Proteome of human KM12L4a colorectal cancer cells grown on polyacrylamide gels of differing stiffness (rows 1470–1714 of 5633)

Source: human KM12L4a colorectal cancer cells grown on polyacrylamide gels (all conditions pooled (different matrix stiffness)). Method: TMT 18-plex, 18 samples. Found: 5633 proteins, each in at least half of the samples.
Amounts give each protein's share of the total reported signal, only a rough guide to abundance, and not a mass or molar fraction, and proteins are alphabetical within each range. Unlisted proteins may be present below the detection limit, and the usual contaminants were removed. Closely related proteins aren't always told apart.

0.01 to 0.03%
* AACS
* ABCD3
* ABCF3
* ACOT2/ACOT1
* ADGRE5
* AGO2
* AHR
* AK1
* AKR1C3
* ALDOC
* ALG5
* APAF1
* AQR
* ARFIP2
* ARHGAP35
* ATG16L1
* ATP13A1
* ATP5F1EP2/ATP5F1E
* ATP5MK
* ATP6V1D
* AURKA
* BAG2
* BCAP29
* BROX
* BUD31
* C11orf98
* C19orf53
* C9orf78
* CASK
* CASP8
* CBX8
* CCDC137
* CD55
* CDKN2AIP
* CENPF
* CFDP1
* CHAMP1
* CHMP2B
* CIAPIN1
* CISD2
* CIT
* CLINT1
* CMAS
* COMT
* CPSF7
* CSNK1E/CSNK1D
* CTH
* DAG1
* DDX41
* DDX52
* DDX55
* DHX29
* DIAPH2
* DNAJC19
* DOCK7
* DYNC1LI2
* ECT2
* EDC3
* EIF2B4
* EMC7
* ENAH
* EPB41
* ERBIN
* ERC1
* ESF1
* ETFDH
* EXOC4
* FAM107B
* FAM114A2
* FARSA
* FDXR
* FKBP9
* FRK
* GALE
* GALNT4
* GCLM
* GLYR1
* GMDS
* GNAI3
* GNB1
* GNL3
* GNPDA1
* GOLIM4
* GPKOW
* GPS1
* GSTP1
* GTF2F2
* GTF3C4
* GYG1
* HEXA
* HEXB
* HEXIM1
* IDH3A
* IPO7
* KDM1A
* KIF13B
* KLC4
* KPNA6
* KYAT3
* L2HGDH
* LACTB2
* LGMN
* LIG3
* LRATD2
* LSG1
* LSR
* LSS
* LUZP1
* M6PR
* MAN2A1
* MAPRE2
* MBD3
* MBOAT7
* MCTS1/MCTS2
* ME2
* MFAP1
* MOB1A/MOB1B
* MORF4L1
* MPST
* MPZL1
* MRPL1
* MSH6
* MTA1
* MTHFS
* MTIF2
* MTO1
* NBEAL2
* NCAPD2
* NCAPG
* NCOR1
* NIBAN1
* NIPSNAP1
* NOC3L
* NOL6
* NOL8
* NPTN
* NUP188
* NUP85
* NUP88
* OGFOD1
* OGFR
* PAK1
* PATL1
* PAWR
* PBK
* PCCA
* PDCD4
* PGP
* PICALM
* PIK3AP1
* PLEK2
* PLIN3
* PMPCB
* POLA1
* POLR1B
* POLR3B
* PPAT
* PPIL1
* PPP4R2
* PRKAR2A
* PRKCI
* PSMA5
* PSMD4
* PTGES2
* PTGFRN
* PTGR1
* PUM1
* RAB11B
* RAB18
* RAB1A
* RAB3GAP1
* RABGAP1
* RALB
* RAVER1
* REXO4
* RIOX2
* RPA2
* RPRD2
* RPS26P11/RPS26
* RPS27
* RRP1
* RRP15
* RTRAF
* S100A13
* SAR1B
* SCFD1
* SCRN1
* SDF4
* SEC61A1
* SETD2
* SETD3
* SH2D4A
* SH3PXD2B
* SKIC8
* SLC25A22/SLC25A18
* SLC2A1
* SLC4A1AP
* SMU1
* SNRPN/SNRPB
* SNX1
* SNX3
* SNX9
* SPAG7
* SPTLC1
* SRP19
* SRSF7
* SSRP1
* STAG2
* STK24
* STRBP
* STX4
* SYK
* TBCE
* THBS2
* TIMM23
* TIMMDC1
* TIPRL
* TLE3
* TM9SF4
* TMED4
* TMED9
* TMEM214
* TNIK
* TNPO1
* TOE1
* TOMM40
* TP53BP1
* TPD52L2
* TRAPPC8
* TRIM2
* TRIP12
* TRMT6
* TUBB
* TUBGCP2
* UBA2
* UBE2L3
* UBE2M
* UBE3A
* UFD1
* USP7
* WASHC2A
* WDHD1
* ZC3H7A
* ZCCHC8
* ZMYND8